## Daphnia magna APZ42_016092 Glutaredoxin-2, mitochondrial [A0A0P5HG27]

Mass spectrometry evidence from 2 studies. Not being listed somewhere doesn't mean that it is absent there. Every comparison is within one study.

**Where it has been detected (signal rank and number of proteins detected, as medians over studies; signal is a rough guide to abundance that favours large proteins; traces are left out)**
- gut [#1300 of 5000 (1 study)]
- whole body [#1700 of 4400 (1 study)]
- whole organism [#1600 of 2300 (1 study)]